## PA 32:1

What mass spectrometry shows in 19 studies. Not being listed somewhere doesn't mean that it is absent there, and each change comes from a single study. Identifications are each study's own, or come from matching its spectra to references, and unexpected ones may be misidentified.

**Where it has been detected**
- blood plasma (Homo sapiens) — 4 studies
- sciatic nerve (Mus musculus) — 2 studies
- Huh7 cells (Homo sapiens) — 1 study
- Huh-7 Lok cells (Homo sapiens) — 1 study
- liver (Homo sapiens) — 1 study
- hepatocytes (Homo sapiens) — 1 study
- kidney (Mus musculus) — 1 study
- blood plasma (Mus musculus) — 1 study
- retina (Mus musculus) — 1 study
- dorsal root ganglion (Mus musculus) — 1 study
- cerebral cortex (Mus musculus) — 1 study
- skeletal muscle (Mus musculus) — 1 study
- RAW264.7 cells (Mus musculus) — 1 study
- entorhinal cortex (Mus musculus) — 1 study
- primary visual cortex (Mus musculus) — 1 study
- cortical neurons (Mus musculus) — 1 study
- activated B cells (Mus musculus) — 1 study
- CH12 cells (Mus musculus) — 1 study
- liver (Mus musculus) — 1 study
- brain (Mus musculus) — 1 study
- spinal cord (Mus musculus) — 1 study
- Neuro2A cells (Mus musculus) — 1 study

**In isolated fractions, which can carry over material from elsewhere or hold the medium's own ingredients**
- RAW264.7 cells, dense microsomes (Mus musculus) — 1 study
- RAW264.7 cells, mitochondria (Mus musculus) — 1 study
- RAW264.7 cells, nucleus (Mus musculus) — 1 study
- RAW264.7 cells, plasma membrane (Mus musculus) — 1 study

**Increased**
- cerebral cortex of male C57BL/6J mice | aged (112 weeks) vs young (8 weeks) | 2.9-fold (n=5)
- thioglycollate-elicited peritoneal macrophages of male mice | high cholesterol/high fat diet vs normal diet, both wild type | 2.3-fold (n=9)
- thioglycollate-elicited peritoneal macrophages of male mice | high cholesterol/high fat diet vs normal diet, both Ldlr knockout | 2.7-fold (n=9)

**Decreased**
- spinal cord of Plp1-iCKO-Myrf mice | Cre-positive (Myrf loss) vs Cre-negative, 18 weeks after tamoxifen | 2.6-fold (n=8)